Plasmodium falciparum Vacuolar protein sorting-associated protein 51, putative (PF3D7_0103100) [Q8I2A9]

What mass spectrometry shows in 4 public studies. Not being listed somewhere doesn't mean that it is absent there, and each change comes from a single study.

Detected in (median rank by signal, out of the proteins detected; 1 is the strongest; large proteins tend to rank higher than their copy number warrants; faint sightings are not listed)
- cultured cells (Plasmodium falciparum with Homo sapiens)	#1700 of 2500 (1 study)
- cultured cells	#2500 of 4100 (1 study)
- gametocytes	#2700 of 4300 (1 study)

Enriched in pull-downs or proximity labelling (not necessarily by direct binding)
- streptavidin pull-downs from Plasmodium falciparum PfPhIL1-BirA-GFP blood-stage parasites vs streptavidin pull-downs from Plasmodium falciparum 3D7 blood-stage parasites; PhIL1-BirA-GFP with biotin vs wild-type 3D7 with biotin: 2.9× (n=2)
- streptavidin pull-downs from Plasmodium falciparum 3D7-iGP stage III gametocytes grown in human erythrocytes; SPM3-BirA*-GFP pull-down vs parental control pull-down: 2.1× (n=3)